**XP_003121581.3 (eukaryotic translation initiation factor 3 subunit J) in Sus scrofa**

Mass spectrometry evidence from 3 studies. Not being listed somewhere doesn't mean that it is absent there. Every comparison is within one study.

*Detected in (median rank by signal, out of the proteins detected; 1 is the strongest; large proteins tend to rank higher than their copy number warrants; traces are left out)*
- muscle satellite cells | rank 600 of 2700 (1 study)
- skeletal muscle | rank 850 of 1800 (2 studies, 820 to 890)
- heart | rank 890 of 1700 (1 study)
- skeletal muscle (thigh) | rank 1200 of 1700 (1 study)